Title: Felis catus GC Vitamin D-binding protein [A0ABI7XRM3]

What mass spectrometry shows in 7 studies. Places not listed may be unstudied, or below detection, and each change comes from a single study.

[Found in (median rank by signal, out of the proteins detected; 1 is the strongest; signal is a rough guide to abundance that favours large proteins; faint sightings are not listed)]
- blood serum; #14 of 860 (2 studies, 14 to 15)
- renal medulla; #30 of 2400 (1 study)
- renal cortex; #91 of 2600 (1 study)
- blood; #25 of 55 (1 study)
- urine; #62 of 200 (1 study)
- connective tissue; #210 of 1800 (1 study)
- adipose tissue; #230 of 350 (1 study)

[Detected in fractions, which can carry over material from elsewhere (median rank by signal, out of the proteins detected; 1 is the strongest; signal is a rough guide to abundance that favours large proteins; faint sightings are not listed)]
- kidney, amyloid fibril extract; #39 of 390 (1 study)